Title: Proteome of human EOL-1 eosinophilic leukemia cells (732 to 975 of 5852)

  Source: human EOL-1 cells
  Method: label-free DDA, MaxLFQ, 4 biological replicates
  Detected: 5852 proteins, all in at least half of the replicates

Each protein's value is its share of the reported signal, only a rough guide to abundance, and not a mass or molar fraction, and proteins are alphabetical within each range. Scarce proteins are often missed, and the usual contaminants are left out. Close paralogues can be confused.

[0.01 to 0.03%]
symbol	protein
ABCF2	ATP-binding cassette sub-family F member 2
ACAT2	Acetyl-CoA acetyltransferase, cytosolic
ACSL1	Long-chain-fatty-acid--CoA ligase 1
ACTL6A	Actin-like protein 6A
ADSL	Adenylosuccinate lyase
ADSS2	Adenylosuccinate synthetase isozyme 2
AGPS	Alkyldihydroxyacetonephosphate synthase, peroxisomal
AIFM1	Apoptosis-inducing factor 1, mitochondrial
AIMP1	Aminoacyl tRNA synthase complex-interacting multifunctional protein 1
AIMP2	Aminoacyl tRNA synthase complex-interacting multifunctional protein 2
AIP	AH receptor-interacting protein
AKR1B1	Aldo-keto reductase family 1 member B1
ALDH16A1	Aldehyde dehydrogenase family 16 member A1
ANP32B	Acidic leucine-rich nuclear phosphoprotein 32 family member B
AP2B1	AP-2 complex subunit beta
AP3D1	AP-3 complex subunit delta-1
APEH	Acylamino-acid-releasing enzyme
ARCN1	Coatomer subunit delta
ARHGEF1	Rho guanine nucleotide exchange factor 1
ARL8B	ADP-ribosylation factor-like protein 8B
ATP13A1	Endoplasmic reticulum transmembrane helix translocase
ATP5F1C	ATP synthase F(1) complex subunit gamma, mitochondrial
ATP5PO	ATP synthase peripheral stalk subunit OSCP, mitochondrial
ATXN10	Ataxin-10
B4DLN1	Mitochondrial dicarboxylate carrier
BAG6	Large proline-rich protein BAG6
BAZ1B	Tyrosine-protein kinase BAZ1B
BCAP31	B-cell receptor-associated protein 31
BID	BH3-interacting domain death agonist
BOLA2	BolA-like protein 2
BRD4	Bromodomain-containing protein 4
BTF3	Transcription factor BTF3
CAPN1	Calpain-1 catalytic subunit
CAPZA2	F-actin-capping protein subunit alpha-2
CCAR1	Cell division cycle and apoptosis regulator protein 1
CCDC124	Coiled-coil domain-containing protein 124
CDK1	Cyclin-dependent kinase 1
CDK6	Cyclin-dependent kinase 6
CELF2	CUGBP Elav-like family member 2
CHCHD3	MICOS complex subunit MIC19
CHERP	Calcium homeostasis endoplasmic reticulum protein
CIP29	CIP29 protein
CLIC4	Chloride intracellular channel protein 4
CLINT1	Clathrin interactor 1
CLUH	Clustered mitochondria protein homolog
CMPK1	UMP-CMP kinase
CNPY3	Protein canopy homolog 3
COMT	Catechol O-methyltransferase
COPS2	COP9 signalosome complex subunit 2
COPS4	COP9 signalosome complex subunit 4
CORO7	Coronin-7
COTL1	Coactosin-like protein
COX6B1	Cytochrome c oxidase subunit 6B1
CPD	Carboxypeptidase D
CPSF6	Cleavage and polyadenylation specificity factor subunit 6
CTBP1	C-terminal-binding protein 1
CTPS1	CTP synthase 1
CTSD	Cathepsin D
CYB5R3	NADH-cytochrome b5 reductase 3
DAZAP1	DAZ-associated protein 1
DBI	Acyl-CoA-binding protein
DCTN1	Dynactin subunit 1
DDT/DDTL	D-dopachrome decarboxylase
DDX18	ATP-dependent RNA helicase DDX18
DHX30	ATP-dependent RNA helicase DHX30
DLAT	Dihydrolipoyllysine-residue acetyltransferase component of pyruvate dehydrogenase complex, mitochondrial
DNAJA2	DnaJ homolog subfamily A member 2
DNAJB1	DnaJ homolog subfamily B member 1
DNAJC8	DnaJ homolog subfamily C member 8
ECHDC1	Ethylmalonyl-CoA decarboxylase
ECHS1	Enoyl-CoA hydratase, mitochondrial
EDC4	Enhancer of mRNA-decapping protein 4
EDF1	Endothelial differentiation-related factor 1
EEA1	Early endosome antigen 1
EFHD2	EF-hand domain-containing protein D2
EIF1	Eukaryotic translation initiation factor 1
EIF4G2	Eukaryotic translation initiation factor 4 gamma 2
EIF6	Eukaryotic translation initiation factor 6
ELOB	Elongin-B
ESYT2	Extended synaptotagmin-2
ETF1	Eukaryotic peptide chain release factor subunit 1
EXOSC10	Exosome complex component 10
FARSA	Phenylalanine--tRNA ligase alpha subunit
FKBP1A	Peptidyl-prolyl cis-trans isomerase FKBP1A
FKBP5	Peptidyl-prolyl cis-trans isomerase FKBP5
GALK1	Galactokinase
GLRX3	Glutaredoxin-3
GSR	Glutathione reductase, mitochondrial
HARS1	Histidine--tRNA ligase, cytoplasmic
HDAC1	Histone deacetylase 1
HK2	Hexokinase-2
HMGN1	Non-histone chromosomal protein HMG-14
HMGN2	Non-histone chromosomal protein HMG-17
HMGN3	High mobility group nucleosome-binding domain-containing protein 3
HPRT1	Hypoxanthine-guanine phosphoribosyltransferase
HSD17B10	3-hydroxyacyl-CoA dehydrogenase type-2
HSD17B11	Estradiol 17-beta-dehydrogenase 11
HTATSF1	17S U2 SnRNP complex component HTATSF1
IARS2	Isoleucine--tRNA ligase, mitochondrial
IGF2BP1	Insulin-like growth factor 2 mRNA-binding protein 1
KPNA2	Importin subunit alpha-1
KPNA3	Importin subunit alpha-4
LAMP1	Lysosome-associated membrane glycoprotein 1
LAMP2	Lysosome-associated membrane glycoprotein 2
LMAN1	Protein ERGIC-53
LMNA	Prelamin-A/C
LRPAP1	Alpha-2-macroglobulin receptor-associated protein
LRRC47	Leucine-rich repeat-containing protein 47
LSP1	Lymphocyte-specific protein 1
LYPLA1	Acyl-protein thioesterase 1
MAT2B	Methionine adenosyltransferase 2 subunit beta
MBNL1	Muscleblind-like protein 1
MDC1	Mediator of DNA damage checkpoint protein 1
MDN1	Midasin
ME2	NAD-dependent malic enzyme, mitochondrial
MOGS	Mannosyl-oligosaccharide glucosidase
MRE11	Double-strand break repair protein MRE11
MT-CO2	Cytochrome c oxidase subunit 2
NAMPT	Nicotinamide phosphoribosyltransferase
NAPA	Alpha-soluble NSF attachment protein
NCAPD2	Condensin complex subunit 1
NDUFA4	Cytochrome c oxidase subunit NDUFA4
NIT2	Omega-amidase NIT2
NME1	Nucleoside diphosphate kinase A
NOMO2/NOMO3	BOS complex subunit NOMO2
NOP2	28S rRNA (cytosine(4447)-C(5))-methyltransferase
NSFL1C	NSFL1 cofactor p47
NUP153	Nuclear pore complex protein Nup153
NUP155	Nuclear pore complex protein Nup155
NUP205	Nuclear pore complex protein Nup205
NUP50	Nuclear pore complex protein Nup50
OTUB1	Ubiquitin thioesterase OTUB1
PABPN1/BCL2L2	Polyadenylate-binding protein 2
PAFAH1B3	Platelet-activating factor acetylhydrolase IB subunit alpha1
PAPSS1	Bifunctional 3'-phosphoadenosine 5'-phosphosulfate synthase 1
PCMT1	Protein-L-isoaspartate(D-aspartate) O-methyltransferase
PDCD5	Programmed cell death protein 5
PDS5B	Sister chromatid cohesion protein PDS5 homolog B
PHGDH	D-3-phosphoglycerate dehydrogenase
PITRM1	Presequence protease, mitochondrial
PLPBP	Pyridoxal phosphate homeostasis protein
PMPCA	Mitochondrial-processing peptidase subunit alpha
POLD1	DNA polymerase delta catalytic subunit
POLR2A	DNA-directed RNA polymerase II subunit RPB1
POLR2B	DNA-directed RNA polymerase II subunit RPB2
PPID	Peptidyl-prolyl cis-trans isomerase D
PPM1G	Protein phosphatase 1G
PPP2CA	Serine/threonine-protein phosphatase 2A catalytic subunit alpha isoform
PRDX5	Peroxiredoxin-5, mitochondrial
PRKCD	Protein kinase C delta type
PRPF40A	Pre-mRNA-processing factor 40 homolog A
PRPF6	Pre-mRNA-processing factor 6
PRPS1	Ribose-phosphate pyrophosphokinase 1
PSMA2	Proteasome subunit alpha type-2
PSMA4	Proteasome subunit alpha type-4
PSMB2	Proteasome subunit beta type-2
PSMB7	Proteasome subunit beta type-7
PSMB8	Proteasome subunit beta type-8
PSMD12	26S proteasome non-ATPase regulatory subunit 12
PUF60	Poly(U)-binding-splicing factor PUF60
RAB14	Ras-related protein Rab-14
RAB2A	Ras-related protein Rab-2A
RAB5C	Ras-related protein Rab-5C
RAP1GDS1	Rap1 GTPase-GDP dissociation stimulator 1
RBM12	RNA-binding protein 12
RBM25	RNA-binding protein 25
RBM8A	RNA-binding protein 8A
RNASET2	Ribonuclease T2
RPA1	Replication protein A 70 kDa DNA-binding subunit
RPL36	Large ribosomal subunit protein eL36
RPL36AL	Ribosomal protein eL42-like
RPS24	Small ribosomal subunit protein eS24
RPS6KA1	Ribosomal protein S6 kinase alpha-1
RRP12	RRP12-like protein
RTRAF	RNA transcription, translation and transport factor protein
SAFB	Scaffold attachment factor B1
SAFB2	Scaffold attachment factor B2
SAP18	Histone deacetylase complex subunit SAP18
SARS2	Serine--tRNA ligase, mitochondrial
SEC23B	Protein transport protein Sec23B
SEC61A1	Protein transport protein Sec61 subunit alpha isoform 1
SEC63	Translocation protein SEC63 homolog
SEPTIN6	Septin-6
SEPTIN9	Septin-9
SF1	Splicing factor 1
SH3BGRL	Adapter SH3BGRL
SLC1A5	Neutral amino acid transporter B(0)
SLC25A5	ADP/ATP translocase 2
SLIRP	SRA stem-loop-interacting RNA-binding protein, mitochondrial
SMC4	Structural maintenance of chromosomes protein 4
SMCHD1	Structural maintenance of chromosomes flexible hinge domain-containing protein 1
SNRNP40	U5 small nuclear ribonucleoprotein 40 kDa protein
SNRPA1	U2 small nuclear ribonucleoprotein A'
SNRPG/SNRPGP15	Small nuclear ribonucleoprotein G
SNX3	Sorting nexin-3
SON	Protein SON
SRI	Sorcin
SRP68	Signal recognition particle subunit SRP68
SRP72	Signal recognition particle subunit SRP72
SSBP1	Single-stranded DNA-binding protein, mitochondrial
SSR4	Translocon-associated protein subunit delta
STOML2	Stomatin-like protein 2, mitochondrial
SUGT1	Protein SGT1 homolog
SUMO2	Small ubiquitin-related modifier 2
SUN2	SUN domain-containing protein 2
SUPT5H	Transcription elongation factor SPT5
SYMPK	Symplekin
TARDBP	TAR DNA-binding protein 43
TBCB	Tubulin-folding cofactor B
TBRG4	FAST kinase domain-containing protein 4
TCEA1	Transcription elongation factor A protein 1
TECR	Very-long-chain enoyl-CoA reductase
TFAM	Transcription factor A, mitochondrial
THOP1	Thimet oligopeptidase
TMEM43	Transmembrane protein 43
TMX1	Thioredoxin-related transmembrane protein 1
TNPO3	Transportin-3
TOMM40	Mitochondrial import receptor subunit TOM40 homolog
TOR1AIP1	Torsin-1A-interacting protein 1
TWF2	Twinfilin-2
TXNL1	Thioredoxin-like protein 1
U2SURP	U2 snRNP-associated SURP motif-containing protein
UBAP2L	Ubiquitin-associated protein 2-like
UBE2D3/UBE2D2	Ubiquitin-conjugating enzyme E2 D3
UBE2I	SUMO-conjugating enzyme UBC9
UBE2K	Ubiquitin-conjugating enzyme E2 K
UBE2M	NEDD8-conjugating enzyme Ubc12
UBE2V1	Ubiquitin-conjugating enzyme E2 variant 1
UBTF	Nucleolar transcription factor 1
UMPS	Uridine 5'-monophosphate synthase
UQCRFS1/UQCRFS1P1	Cytochrome b-c1 complex subunit Rieske, mitochondrial
UQCRH	Cytochrome b-c1 complex subunit 6, mitochondrial
USP14	Ubiquitin carboxyl-terminal hydrolase 14
USP39	Ubiquitin carboxyl-terminal hydrolase 39
UTRN	Utrophin
VASP	Vasodilator-stimulated phosphoprotein
VPS29	Vacuolar protein sorting-associated protein 29
VPS4B	Vacuolar protein sorting-associated protein 4B
VRK1	Serine/threonine-protein kinase VRK1
WDR11	WD repeat-containing protein 11
XRN2	5'-3' exoribonuclease 2
YWHAH	14-3-3 protein eta
ZC3H15	Zinc finger CCCH domain-containing protein 15
ZNF207	BUB3-interacting and GLEBS motif-containing protein ZNF207